**TG 16:0_22:5_18:1**

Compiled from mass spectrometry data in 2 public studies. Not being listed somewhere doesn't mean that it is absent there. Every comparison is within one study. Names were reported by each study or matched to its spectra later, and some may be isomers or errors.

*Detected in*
• U2OS cells (Homo sapiens) [1 study]
• lung (Mus musculus) [1 study]
• lung (Mus musculus with Mycobacterium tuberculosis) [1 study]

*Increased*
• dimerizer (8 h) vs untreated — human U2OS osteosarcoma cells expressing Dmr-PERK — 1.9x (n=3)
• dimerizer (24 h) vs untreated — human U2OS osteosarcoma cells expressing Dmr-PERK — 3.2x (n=3)